## Naaladl2 N-acetylated alpha-linked acidic dipeptidase-like 2, Mus musculus

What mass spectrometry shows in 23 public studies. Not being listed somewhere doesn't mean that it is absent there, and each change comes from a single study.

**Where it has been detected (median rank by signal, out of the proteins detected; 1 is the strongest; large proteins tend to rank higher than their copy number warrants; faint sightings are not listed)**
- hepatocytes  #3100 of 7100 (2 studies, 2800 to 3300)
- podocytes  #3400 of 7400 (1 study)
- pancreatic epithelial cells  #3000 of 5400 (1 study)
- liver  #3800 of 6500 (16 studies, middle half 3300 to 4000)
- intestinal epithelial cells  #4500 of 7300 (1 study)
- stomach  #4600 of 7400 (2 studies, 4400 to 4700)
- thoracic aorta  #5000 of 7900 (1 study)
- kidney  #6700 of 11000 (1 study)
- brain  #6900 of 11000 (1 study)
- lung  #6800 of 9700 (1 study)

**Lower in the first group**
- liver of mice fed a choline-deficient, L-amino acid-defined, high-fat diet | CGI-58 ASO vs control ASO, both on CDAHFD | 3.4x (n=6)

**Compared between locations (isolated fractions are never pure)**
- Mus musculus nuclear extract | kidney vs liver, ZT4 | 8.8x lower (n=3)
- Mus musculus nuclear extract | kidney vs liver, ZT10 | 14x lower (n=3)
- Mus musculus | liver vs brain | 1.8x higher (n=2)